== Sus scrofa PPCDC (Phosphopantothenoylcysteine decarboxylase) ==

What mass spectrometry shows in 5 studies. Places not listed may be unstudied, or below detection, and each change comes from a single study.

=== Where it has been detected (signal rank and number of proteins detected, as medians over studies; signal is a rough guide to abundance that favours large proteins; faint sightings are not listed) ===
oocytes	no. 640 of 1700 (1 study)
pancreatic ductal organoids	no. 2600 of 8300 (1 study)
cerebral cortex	no. 3200 of 4600 (1 study)
pancreas	no. 3700 of 6000 (1 study)

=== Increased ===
6 months vs 0 months old, large-body Lijiang pigs [longissimus dorsi muscle of large-body Lijiang pigs]: 2.9-fold (n=3)
6 months vs 0 months old, small-body Lijiang pigs [longissimus dorsi muscle of small-body Lijiang pigs]: 2.3-fold (n=3)